**Danio rerio lum Lumican [Q6IQQ7]**

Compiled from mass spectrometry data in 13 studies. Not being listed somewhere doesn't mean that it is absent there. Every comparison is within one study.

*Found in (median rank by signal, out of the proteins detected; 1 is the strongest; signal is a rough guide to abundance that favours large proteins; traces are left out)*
- testis [no. 130 of 1100 (1 study)]
- eye [no. 160 of 1700 (2 studies)]
- larval trunk [no. 620 of 5700 (1 study)]
- atrium [no. 600 of 5300 (1 study)]
- ventricle [no. 780 of 5000 (1 study)]
- larva [no. 960 of 6000 (1 study)]
- heart [no. 470 of 1200 (1 study)]
- embryo [no. 1200 of 4600 (2 studies, 530 to 1900)]
- liver [no. 1200 of 3000 (2 studies, 430 to 1900)]
- sperm [no. 1700 of 4700 (1 study)]
- gastrointestinal tract [no. 1100 of 1700 (1 study)]

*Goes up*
- day 14 (stationary phase) vs day 8 (exponential phase) [zebrafish PAC2 embryonic cell line cultured cells]: 6.3x (n=4)
- day 28 (late stationary phase) vs day 4 (early exponential phase) [zebrafish PAC2 embryonic cell line cultured cells]: 21x (n=3)
- day 18 (early stationary phase) vs day 7 (mid-exponential phase) [zebrafish PAC2 embryonic cell line cultured cells]: 3.7x (n=3)